# PF3D7_1416500, Glutamate dehydrogenase in Plasmodium falciparum

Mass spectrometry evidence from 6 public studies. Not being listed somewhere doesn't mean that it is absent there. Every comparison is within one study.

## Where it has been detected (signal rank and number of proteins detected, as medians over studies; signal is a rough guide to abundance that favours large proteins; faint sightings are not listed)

cultured cells — #140 of 3800 (2 studies, 64 to 220)
asexual blood stage (Plasmodium falciparum with Homo sapiens) — #190 of 5900 (1 study)
stage V gametocytes — #120 of 2300 (1 study)
cultured cells (Plasmodium falciparum with Homo sapiens) — #440 of 2500 (1 study)
gametocytes — #1800 of 4300 (1 study)

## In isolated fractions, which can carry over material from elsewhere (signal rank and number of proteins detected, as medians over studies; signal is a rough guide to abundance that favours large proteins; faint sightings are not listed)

gametocytes, 35-45% sucrose fraction — #79 of 1700 (1 study)
gametocytes, 25-35% sucrose fraction — #110 of 1600 (1 study)
gametocytes, 45-60% sucrose fraction — #130 of 1700 (1 study)

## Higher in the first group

DPL deletion vs wild type, day 9 — Plasmodium falciparum IGP2 gametocytes in cultured human red blood cells — 1.8× (n=4)